## ZEAMMB73_Zm00001d012675 – Glutathione S-transferase 1, Zea mays

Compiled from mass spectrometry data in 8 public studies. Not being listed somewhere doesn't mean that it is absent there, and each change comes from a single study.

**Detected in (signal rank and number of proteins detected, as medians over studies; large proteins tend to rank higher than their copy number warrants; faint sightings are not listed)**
root (Zea mays with Herbaspirillum seropedicae) | rank 11 of 1000 (1 study)
root | rank 30 of 2200 (3 studies, 11 to 150)
leaf | rank 190 of 1500 (3 studies, 83 to 450)
callus | rank 290 of 1400 (1 study)
embryo | rank 830 of 1700 (1 study)

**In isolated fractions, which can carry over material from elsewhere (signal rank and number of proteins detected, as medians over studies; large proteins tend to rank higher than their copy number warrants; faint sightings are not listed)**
leaf, depleted of abundant proteins | rank 110 of 2100 (1 study)

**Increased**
callus induced from immature embryo (one month) vs immature embryo — callus induced in culture from immature zygotic embryos of maize Tuxpeño VS-535 vs immature zygotic embryos of maize Tuxpeño VS-535 — 3.3× (n=3)
mature embryo vs immature embryo — mature zygotic embryos of maize Tuxpeño VS-535 vs immature zygotic embryos of maize Tuxpeño VS-535 — 1.9× (n=3)
water stress vs well-watered — leaves of drought-tolerant popcorn inbred line L71 (Zea mays var. everta) — quantified only in tolerant stressed (n=3)
drought (10 days) vs well-watered, in inbred B73 — RuBisCO-depleted leaf extracts of maize inbred B73 — 1.7× (n=3)

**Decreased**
PEG osmotic stress vs control in tolerant line — leaves of popcorn maize seedlings of the osmotic-tolerant inbred line 1824-2 — quantified only in Tolerant control (n=3)